## Drosophila melanogaster CG3566 CG3566, isoform C

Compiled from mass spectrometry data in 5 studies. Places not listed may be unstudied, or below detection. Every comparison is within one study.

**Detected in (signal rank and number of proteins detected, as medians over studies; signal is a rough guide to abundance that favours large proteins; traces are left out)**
• whole body; rank 820 of 3100 (1 study)
• midgut; rank 870 of 1400 (1 study)
• male accessory gland; rank 910 of 1500 (1 study)
• S2R+ cells; rank 1700 of 4200 (1 study)

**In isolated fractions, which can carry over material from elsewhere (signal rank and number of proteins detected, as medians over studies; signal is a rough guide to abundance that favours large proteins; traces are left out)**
• S2 cells, lipid droplets; rank 730 of 4100 (1 study)

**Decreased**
• Fl(2)d knockdown vs lacZ control knockdown — Drosophila S2R+ cells — 2.3× (n=4)